**rplM (Large ribosomal subunit protein uL13) in Pseudomonas putida**

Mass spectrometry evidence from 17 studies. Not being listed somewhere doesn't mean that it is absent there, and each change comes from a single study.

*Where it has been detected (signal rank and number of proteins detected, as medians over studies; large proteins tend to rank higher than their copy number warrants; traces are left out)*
cultured cells	rank 120 of 2000 (16 studies, middle half 72 to 160)

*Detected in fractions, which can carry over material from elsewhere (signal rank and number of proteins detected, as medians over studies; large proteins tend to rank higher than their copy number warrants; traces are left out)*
cultured cells, membranes	rank 68 of 2400 (1 study)

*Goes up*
p-coumarate added to D-alanine and L-malate vs D-alanine and L-malate alone — engineered Pseudomonas putida KT2440 strain grown in M9 minimal medium — 1.5× (n=3)

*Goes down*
2-aminoethylphosphonate as sole phosphorus source vs low phosphate — membrane-enriched fraction of cultured Pseudomonas putida BIRD-1 ΔaepXVW mutant cells — 1.9× (n=3)
acetate vs glucose as carbon source — Pseudomonas putida KT2440 wild-type strain cultures — 1.5× (n=3)
CRISPRi PP_0813+PP_0814+PP_0815 vs control strain — Pseudomonas putida KT2440 CRISPRi strains engineered for isoprenol production — 1.7× (n=3)